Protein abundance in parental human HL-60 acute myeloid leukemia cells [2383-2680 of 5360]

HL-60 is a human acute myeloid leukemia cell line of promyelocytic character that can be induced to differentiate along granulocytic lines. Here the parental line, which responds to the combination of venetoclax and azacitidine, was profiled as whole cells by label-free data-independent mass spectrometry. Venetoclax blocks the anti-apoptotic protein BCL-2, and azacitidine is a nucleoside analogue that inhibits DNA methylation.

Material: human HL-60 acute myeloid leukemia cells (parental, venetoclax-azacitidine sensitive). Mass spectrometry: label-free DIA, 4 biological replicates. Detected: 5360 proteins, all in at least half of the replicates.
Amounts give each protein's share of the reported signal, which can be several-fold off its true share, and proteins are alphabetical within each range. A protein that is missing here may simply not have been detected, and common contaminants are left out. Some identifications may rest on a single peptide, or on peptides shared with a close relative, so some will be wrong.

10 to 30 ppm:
gene	protein_id	protein_name
AAAS	Q9NRG9	Aladin
AAGAB	Q6PD74	Alpha- and gamma-adaptin-binding protein p34
ACYP1	P07311	Acylphosphatase-1
AK6	Q9Y3D8	Adenylate kinase isoenzyme 6
ALDH6A1	Q02252	Methylmalonate-semialdehyde/malonate-semialdehyde dehydrogenase [acylating], mitochondrial
ANAPC5	Q9UJX4	Anaphase-promoting complex subunit 5
ANKMY2	Q8IV38	Ankyrin repeat and MYND domain-containing protein 2
ANKRD27	Q96NW4	Ankyrin repeat domain-containing protein 27
ANKZF1	Q9H8Y5	tRNA endonuclease ANKZF1
ANPEP	P15144	Aminopeptidase N
AP2B1	P63010	AP-2 complex subunit beta
APOBEC3C	Q9NRW3	DNA dC->dU-editing enzyme APOBEC-3C
APOBR	Q0VD83	Apolipoprotein B receptor
APOE	P02649	Apolipoprotein E
APOL2	Q9BQE5	Apolipoprotein L2
APRT	P07741	Adenine phosphoribosyltransferase
ARFGEF1	Q9Y6D6	Brefeldin A-inhibited guanine nucleotide-exchange protein 1
ARFGEF2	Q9Y6D5	Brefeldin A-inhibited guanine nucleotide-exchange protein 2
ARL6IP1	Q15041	ADP-ribosylation factor-like protein 6-interacting protein 1
ARRDC1	Q8N5I2	Arrestin domain-containing protein 1
ASCC2	Q9H1I8	Activating signal cointegrator 1 complex subunit 2
ASXL3	Q9C0F0	Putative Polycomb group protein ASXL3
ATG4B	Q9Y4P1	Cysteine protease ATG4B
ATP11B	Q9Y2G3	Phospholipid-transporting ATPase IF
ATP5MF	P56134	ATP synthase F(0) complex subunit f, mitochondrial
ATP6V0A2	Q9Y487	V-type proton ATPase 116 kDa subunit a 2
ATP6V1C1	P21283	V-type proton ATPase subunit C 1
AVEN	Q9NQS1	Cell death regulator Aven
BACC1	Q8IXM2	BPTF-associated chromatin complex component 1
BCL7C	Q8WUZ0	B-cell CLL/lymphoma 7 protein family member C
BCR	P11274	Breakpoint cluster region protein
BROX	Q5VW32	BRO1 domain-containing protein BROX
CARNMT1	Q8N4J0	Carnosine N-methyltransferase
CCDC57	Q2TAC2	Coiled-coil domain-containing protein 57
CCDC93	Q567U6	Coiled-coil domain-containing protein 93
CCDC97	Q96F63	Coiled-coil domain-containing protein 97
CCNA2	P20248	Cyclin-A2
CCS	O14618	Copper chaperone for superoxide dismutase
CD58	P19256	Lymphocyte function-associated antigen 3
CD63	P08962	CD63 antigen
CDAN1	Q8IWY9	Codanin-1
CDIPT	O14735	CDP-diacylglycerol--inositol 3-phosphatidyltransferase
CENPE	Q02224	Centromere-associated protein E
CHCHD6	Q9BRQ6	MICOS complex subunit MIC25
CHMP1A	Q9HD42	Charged multivesicular body protein 1a
CKAP2	Q8WWK9	Cytoskeleton-associated protein 2
CKB	P12277	Creatine kinase B-type
CLASP2	O75122	CLIP-associating protein 2
CNNM3	Q8NE01	Metal transporter CNNM3
COMMD1	Q8N668	COMM domain-containing protein 1
CORO1B	Q9BR76	Coronin-1B
CRIP1	P50238	Cysteine-rich protein 1
CTNNBL1	Q8WYA6	Beta-catenin-like protein 1
CTSA	P10619	Lysosomal protective protein
CTU1	Q7Z7A3	Cytoplasmic tRNA 2-thiolation protein 1
CWC25	Q9NXE8	Pre-mRNA-splicing factor CWC25 homolog
CWF19L1	Q69YN2	CWF19-like protein 1
CYB5R4	Q7L1T6	Cytochrome b5 reductase 4
DCAF16	Q9NXF7	DDB1- and CUL4-associated factor 16
DDI2	Q5TDH0	Protein DDI1 homolog 2
DERL1	Q9BUN8	Derlin-1
DIDO1	Q9BTC0	Death-inducer obliterator 1
DMAP1	Q9NPF5	DNA methyltransferase 1-associated protein 1
DNAJA4	Q8WW22	DnaJ homolog subfamily A member 4
DNAJB12	Q9NXW2	DnaJ homolog subfamily B member 12
DYNC1LI2	O43237	Cytoplasmic dynein 1 light intermediate chain 2
DYNLRB1	Q9NP97	Dynein light chain roadblock-type 1
EARS2	Q5JPH6	Nondiscriminating glutamyl-tRNA synthetase EARS2, mitochondrial
EEF1A2	Q05639	Elongation factor 1-alpha 2
EEF1E1	O43324	Eukaryotic translation elongation factor 1 epsilon-1
EIF4EBP1	Q13541	Eukaryotic translation initiation factor 4E-binding protein 1
EIF4G2	P78344	Eukaryotic translation initiation factor 4 gamma 2
ELOVL1	Q9BW60	Very long chain fatty acid elongase 1
ELP3	Q9H9T3	Elongator complex protein 3
ENDOG	Q14249	Endonuclease G, mitochondrial
EPN1	Q9Y6I3	Epsin-1
ERCC2	P18074	General transcription and DNA repair factor IIH helicase subunit XPD
ERCC3	P19447	General transcription and DNA repair factor IIH helicase/translocase subunit XPB
ERGIC1	Q969X5	Endoplasmic reticulum-Golgi intermediate compartment protein 1
ERGIC3	Q9Y282	Endoplasmic reticulum-Golgi intermediate compartment protein 3
ERI1	Q8IV48	3'-5' exoribonuclease 1
ETFB	P38117	Electron transfer flavoprotein subunit beta
FADD	Q13158	FAS-associated death domain protein
FAM3C	Q92520	Protein FAM3C
FANCI	Q9NVI1	Fanconi anemia group I protein
FARSA	Q9Y285	Phenylalanine--tRNA ligase alpha subunit
FASTKD5	Q7L8L6	FAST kinase domain-containing protein 5, mitochondrial
FIS1	Q9Y3D6	Mitochondrial fission 1 protein
FN3KRP	Q9HA64	Ketosamine-3-kinase
FNTA	P49354	Protein farnesyltransferase/geranylgeranyltransferase type-1 subunit alpha
GALE	Q14376	UDP-glucose 4-epimerase
GANAB	Q14697	Neutral alpha-glucosidase AB
GATD3	P0DPI2	Glutamine amidotransferase-like class 1 domain-containing protein 3, mitochondrial
GCC2	Q8IWJ2	GRIP and coiled-coil domain-containing protein 2
GEMIN7	Q9H840	Gem-associated protein 7
GEMIN8	Q9NWZ8	Gem-associated protein 8
GET4	Q7L5D6	Golgi to ER traffic protein 4 homolog
GGH	Q92820	Gamma-glutamyl hydrolase
GID8	Q9NWU2	Glucose-induced degradation protein 8 homolog
GLS	O94925	Glutaminase kidney isoform, mitochondrial
GNAI1	P63096	Guanine nucleotide-binding protein G(i) subunit alpha-1
GNAQ	P50148	Guanine nucleotide-binding protein G(q) subunit alpha
GTF2E2	P29084	Transcription initiation factor IIE subunit beta
GTF3C3	Q9Y5Q9	General transcription factor 3C polypeptide 3
GTPBP3	Q969Y2	5-taurinomethyluridine-[tRNA] synthase subunit GTPB3, mitochondrial
GTPBP4	Q9BZE4	GTP-binding protein 4
GTSE1	Q9NYZ3	G2 and S phase-expressed protein 1
H3C1	P68431	Histone H3.1
HAUS3	Q68CZ6	HAUS augmin-like complex subunit 3
HEBP2	Q9Y5Z4	Heme-binding protein 2
HIF1AN	Q9NWT6	Hypoxia-inducible factor 1-alpha inhibitor
HK1	P19367	Hexokinase-1
HMCES	Q96FZ2	Abasic site processing protein HMCES
HOOK3	Q86VS8	Protein Hook homolog 3
HSD17B7	P56937	3-keto-steroid reductase/17-beta-hydroxysteroid dehydrogenase 7
INPPL1	O15357	Phosphatidylinositol 3,4,5-trisphosphate 5-phosphatase 2
INTS13	Q9NVM9	Integrator complex subunit 13
ISG15	P05161	Ubiquitin-like protein ISG15
JMJD6	Q6NYC1	Bifunctional arginine demethylase and lysyl-hydroxylase JMJD6
KDSR	Q06136	3-ketodihydrosphingosine reductase
KGD4	P82909	Alpha-ketoglutarate dehydrogenase component 4
KIAA2013	Q8IYS2	Uncharacterized protein KIAA2013
KIF14	Q15058	Kinesin-like protein KIF14
KIF20B	Q96Q89	Kinesin-like protein KIF20B
KLC2	Q9H0B6	Kinesin light chain 2
LANCL2	Q9NS86	LanC-like protein 2
LCLAT1	Q6UWP7	Lysocardiolipin acyltransferase 1
LGALS8	O00214	Galectin-8
LPCAT1	Q8NF37	Lysophosphatidylcholine acyltransferase 1
LPCAT3	Q6P1A2	Lysophospholipid acyltransferase 5
LPXN	O60711	Leupaxin
LRCH1	Q9Y2L9	Leucine-rich repeat and calponin homology domain-containing protein 1
LUZP1	Q86V48	Leucine zipper protein 1
MAPK14	Q16539	Mitogen-activated protein kinase 14
MARK2	Q7KZI7	Serine/threonine-protein kinase MARK2
MCCC1	Q96RQ3	Methylcrotonoyl-CoA carboxylase subunit alpha, mitochondrial
MED12	Q93074	Mediator of RNA polymerase II transcription subunit 12
MED20	Q9H944	Mediator of RNA polymerase II transcription subunit 20
MED24	O75448	Mediator of RNA polymerase II transcription subunit 24
MFF	Q9GZY8	Mitochondrial fission factor
MICOS13	Q5XKP0	MICOS complex subunit MIC13
MLF2	Q15773	Myeloid leukemia factor 2
MMUT	P22033	Methylmalonyl-CoA mutase, mitochondrial
MRPL10	Q7Z7H8	Large ribosomal subunit protein uL10m
MRPL34	Q9BQ48	Large ribosomal subunit protein bL34m
MRPS11	P82912	Small ribosomal subunit protein uS11m
MRPS17	Q9Y2R5	Small ribosomal subunit protein uS17m
MRPS5	P82675	Small ribosomal subunit protein uS5m
MSMO1	Q15800	Methylsterol monooxygenase 1
MTHFD2	P13995	Bifunctional methylenetetrahydrofolate dehydrogenase/cyclohydrolase, mitochondrial
NAA20	P61599	N-alpha-acetyltransferase 20
NADSYN1	Q6IA69	Glutamine-dependent NAD(+) synthetase
NCK1	P16333	SH2/SH3 adapter protein NCK1
NDUFA6	P56556	NADH dehydrogenase [ubiquinone] 1 alpha subcomplex subunit 6
NDUFAF3	Q9BU61	NADH dehydrogenase [ubiquinone] 1 alpha subcomplex assembly factor 3
NDUFB2	O95178	NADH dehydrogenase [ubiquinone] 1 beta subcomplex subunit 2, mitochondrial
NDUFS1	P28331	NADH-ubiquinone oxidoreductase 75 kDa subunit, mitochondrial
NEK9	Q8TD19	Serine/threonine-protein kinase Nek9
NFKBIB	Q15653	NF-kappa-B inhibitor beta
NFYB	P25208	Nuclear transcription factor Y subunit beta
NKTR	P30414	NK-tumor recognition protein
NPTN	Q9Y639	Neuroplastin
NR2C2AP	Q86WQ0	Nuclear receptor 2C2-associated protein
NRBP1	Q9UHY1	Nuclear receptor-binding protein
NT5C	Q8TCD5	5'(3')-deoxyribonucleotidase, cytosolic type
NT5DC1	Q5TFE4	5'-nucleotidase domain-containing protein 1
NTHL1	P78549	Endonuclease III-like protein 1
NUDT2	P50583	Bis(5'-nucleosyl)-tetraphosphatase [asymmetrical]
NUF2	Q9BZD4	Kinetochore protein Nuf2
OSBPL1A	Q9BXW6	Oxysterol-binding protein-related protein 1
OXA1L	Q15070	Mitochondrial inner membrane protein OXA1L
PAF1	Q8N7H5	RNA polymerase II-associated factor 1 homolog
PARP4	Q9UKK3	Protein mono-ADP-ribosyltransferase PARP4
PDCD2	Q16342	Programmed cell death protein 2
PDHX	O00330	Pyruvate dehydrogenase protein X component, mitochondrial
PDPR	Q8NCN5	Pyruvate dehydrogenase phosphatase regulatory subunit, mitochondrial
PDXK	O00764	Pyridoxal kinase
PEX19	P40855	Peroxisomal biogenesis factor 19
PEX5	P50542	Peroxisomal targeting signal 1 receptor
PHKG2	P15735	Phosphorylase b kinase gamma catalytic chain, liver/testis isoform
PHPT1	Q9NRX4	14 kDa phosphohistidine phosphatase
PIGK	Q92643	GPI-anchor transamidase
PIK3AP1	Q6ZUJ8	Phosphoinositide 3-kinase adapter protein 1
PIK3CD	O00329	Phosphatidylinositol 4,5-bisphosphate 3-kinase catalytic subunit delta isoform
PLCB2	Q00722	1-phosphatidylinositol 4,5-bisphosphate phosphodiesterase beta-2
PNKP	Q96T60	Bifunctional polynucleotide phosphatase/kinase
POFUT1	Q9H488	GDP-fucose protein O-fucosyltransferase 1
PPFIA1	Q13136	Liprin-alpha-1
PPOX	P50336	Protoporphyrinogen oxidase
PPP4R3B	Q5MIZ7	Serine/threonine-protein phosphatase 4 regulatory subunit 3B
PRCC	Q92733	Proline-rich protein PRCC
PRKCA	P17252	Protein kinase C alpha type
PRKCI	P41743	Protein kinase C iota type
PRMT3	O60678	Protein arginine N-methyltransferase 3
PSMC4	P43686	26S proteasome regulatory subunit 6B
PSMG1	O95456	Proteasome assembly chaperone 1
PSMG3	Q9BT73	Proteasome assembly chaperone 3
PTPRA	P18433	Receptor-type tyrosine-protein phosphatase alpha
RAB27A	P51159	Ras-related protein Rab-27A
RAB35	Q15286	Ras-related protein Rab-35
RABEPK	Q7Z6M1	Rab9 effector protein with kelch motifs
RBBP6	Q7Z6E9	E3 ubiquitin-protein ligase RBBP6
RBPJ	Q06330	Recombining binding protein suppressor of hairless
RDH14	Q9HBH5	Retinol dehydrogenase 14
RGS10	O43665	Regulator of G-protein signaling 10
RNF138	Q8WVD3	E3 ubiquitin-protein ligase RNF138
RNF40	O75150	E3 ubiquitin-protein ligase BRE1B
ROMO1	P60602	Reactive oxygen species modulator 1
RP2	O75695	Protein XRP2
RPF1	Q9H9Y2	Ribosome production factor 1
RPP25L	Q8N5L8	Ribonuclease P protein subunit p25-like protein
RPTOR	Q8N122	Regulatory-associated protein of mTOR
RPUSD2	Q8IZ73	Pseudouridylate synthase RPUSD2
RRAGC/RRAGD	Q9HB90	Ras-related GTP-binding protein C
RSBN1	Q5VWQ0	Lysine-specific demethylase 9
RUNX2	Q13950	Runt-related transcription factor 2
RWDD4	Q6NW29	RWD domain-containing protein 4
SAP30	O75446	Histone deacetylase complex subunit SAP30
SCFD2	Q8WU76	Sec1 family domain-containing protein 2
SCLY	Q96I15	Selenocysteine lyase
SDAD1	Q9NVU7	Protein SDA1 homolog
SEC11A	P67812	Signal peptidase complex catalytic subunit SEC11A
SETD1A	O15047	Histone-lysine N-methyltransferase SETD1A
SF1	Q15637	Splicing factor 1
SGF29	Q96ES7	SAGA-associated factor 29
SHPK	Q9UHJ6	Sedoheptulokinase
SIGMAR1	Q99720	Sigma non-opioid intracellular receptor 1
SLAIN2	Q9P270	SLAIN motif-containing protein 2
SLC16A3	O15427	Monocarboxylate transporter 4
SLC25A12	O75746	Electrogenic aspartate/glutamate antiporter SLC25A12, mitochondrial
SLC25A4	P12235	ADP/ATP translocase 1
SLC39A10	Q9ULF5	Zinc transporter ZIP10
SLFN13	Q68D06	Schlafen family member 13
SMAP1	Q8IYB5	Stromal membrane-associated protein 1
SMARCC2	Q8TAQ2	SWI/SNF complex subunit SMARCC2
SMC6	Q96SB8	Structural maintenance of chromosomes protein 6
SNIP1	Q8TAD8	Smad nuclear-interacting protein 1
SPAG5	Q96R06	Sperm-associated antigen 5
SPIN1	Q9Y657	Spindlin-1
SPRYD4	Q8WW59	SPRY domain-containing protein 4
SQSTM1	Q13501	Sequestosome-1
SRP72	O76094	Signal recognition particle subunit SRP72
SRPK2	P78362	SRSF protein kinase 2
STK24	Q9Y6E0	Serine/threonine-protein kinase 24
STK39	Q9UEW8	STE20/SPS1-related proline-alanine-rich protein kinase
STRN3	Q13033	Striatin-3
STX17	P56962	Syntaxin-17
STX18	Q9P2W9	Syntaxin-18
STX6	O43752	Syntaxin-6
SUDS3	Q9H7L9	Sin3 histone deacetylase corepressor complex component SDS3
SUMO4	Q6EEV6	Small ubiquitin-related modifier 4
SYNRG	Q9UMZ2	Synergin gamma
SYVN1	Q86TM6	E3 ubiquitin-protein ligase synoviolin
TAF10	Q12962	Transcription initiation factor TFIID subunit 10
TAF5	Q15542	Transcription initiation factor TFIID subunit 5
TAPBP	O15533	Tapasin
TGFB1	P01137	Transforming growth factor beta-1 proprotein
TGFBRAP1	Q8WUH2	Transforming growth factor-beta receptor-associated protein 1
THG1L	Q9NWX6	Probable tRNA(His) guanylyltransferase
TIMM10B	Q9Y5J6	Mitochondrial import inner membrane translocase subunit Tim10 B
TIMM29	Q9BSF4	Mitochondrial import inner membrane translocase subunit Tim29
TKFC	Q3LXA3	Triokinase/FMN cyclase
TMED4	Q7Z7H5	Transmembrane emp24 domain-containing protein 4
TMEM205	Q6UW68	Transmembrane protein 205
TOLLIP	Q9H0E2	Toll-interacting protein
TOMM20	Q15388	Mitochondrial import receptor subunit TOM20 homolog
TOMM40	O96008	Mitochondrial import receptor subunit TOM40 homolog
TONSL	Q96HA7	Tonsoku-like protein
TOR1AIP1	Q5JTV8	Torsin-1A-interacting protein 1
TPD52L2	O43399	Tumor protein D54
TPMT	P51580	Thiopurine S-methyltransferase
TPRKB	Q9Y3C4	EKC/KEOPS complex subunit TPRKB
TRAPPC5	Q8IUR0	Trafficking protein particle complex subunit 5
TRIM56	Q9BRZ2	E3 ubiquitin-protein ligase TRIM56
TRIP4	Q15650	Activating signal cointegrator 1
TRMT2A	Q8IZ69	tRNA (uracil-5-)-methyltransferase homolog A
TSR2	Q969E8	Pre-rRNA-processing protein TSR2 homolog
TUBAL3	A6NHL2	Tubulin alpha chain-like 3
TUT1	Q9H6E5	Speckle targeted PIP5K1A-regulated poly(A) polymerase
TXLNG	Q9NUQ3	Gamma-taxilin
UBAC2	Q8NBM4	Ubiquitin-associated domain-containing protein 2
UBE2Z	Q9H832	Ubiquitin-conjugating enzyme E2 Z
UFD1	Q92890	Ubiquitin recognition factor in ER-associated degradation protein 1
UNC119B	A6NIH7	Protein unc-119 homolog B
UQCRFS1	P47985	Cytochrome b-c1 complex subunit Rieske, mitochondrial
UQCRQ	O14949	Cytochrome b-c1 complex subunit 8
USP27X/USP22	A6NNY8	Ubiquitin carboxyl-terminal hydrolase 27
USP49	Q70CQ1	Ubiquitin carboxyl-terminal hydrolase 49
UTRN	P46939	Utrophin
VAPA	Q9P0L0	Vesicle-associated membrane protein-associated protein A
WDR11	Q9BZH6	WD repeat-containing protein 11
WDR7	Q9Y4E6	WD repeat-containing protein 7
WDR74	Q6RFH5	WD repeat-containing protein 74
WTAP	Q15007	Pre-mRNA-splicing regulator WTAP
ZC3H8	Q8N5P1	Zinc finger CCCH domain-containing protein 8
ZCCHC17	Q9NP64	Zinc finger CCHC domain-containing protein 17
ZNF346	Q9UL40	Zinc finger protein 346
ZNF428	Q96B54	Zinc finger protein 428